BT_1969 (NADP-dependent malate dehydrogenase), Bacteroides thetaiotaomicron [Q8A6B5]

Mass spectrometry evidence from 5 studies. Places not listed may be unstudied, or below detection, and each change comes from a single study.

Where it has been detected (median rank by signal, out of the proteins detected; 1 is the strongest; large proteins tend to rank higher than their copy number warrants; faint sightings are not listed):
* cultured cells — #350 of 1900 (4 studies, 100 to 460)
* cultured cells (Bacteroides thetaiotaomicron with Agathobacter rectalis) — #440 of 2000 (1 study)

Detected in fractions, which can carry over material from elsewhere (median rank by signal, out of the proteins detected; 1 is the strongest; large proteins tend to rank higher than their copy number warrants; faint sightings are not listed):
* cultured cells, membranes — #670 of 3200 (1 study)

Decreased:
* Bacteroides thetaiotaomicron VPI-5482 cultures in minimal medium | mucin vs glucose as sole carbon source | 1.8-fold (n=3)